== Histidine-rich glycoprotein (Hrgl1) in Rattus norvegicus ==

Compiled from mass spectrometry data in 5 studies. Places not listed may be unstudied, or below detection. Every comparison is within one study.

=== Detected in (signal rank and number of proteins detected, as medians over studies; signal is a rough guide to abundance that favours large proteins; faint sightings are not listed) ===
blood	rank 110 of 1400 (1 study)
blood plasma	rank 50 of 230 (1 study)
cerebrospinal fluid	rank 190 of 480 (1 study)
lung	rank 2600 of 5100 (1 study)

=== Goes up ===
cryoapplication spinal cord injury site vs intact (15 h), in spinal cord of adult Sprague-Dawley rats: 13-fold (n=2)

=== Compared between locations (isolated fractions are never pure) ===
defect callus with scaffold vs contralateral bone, non-diabetic rats, 21 days, in femoral bone tissue of rats: 1.5-fold higher (n=4)
defect callus with scaffold vs contralateral bone, diabetic rats, 21 days, in femoral bone tissue of rats: 1.6-fold higher (n=4)
lung vs kidney, in Rattus norvegicus: 5.5-fold higher (n=4)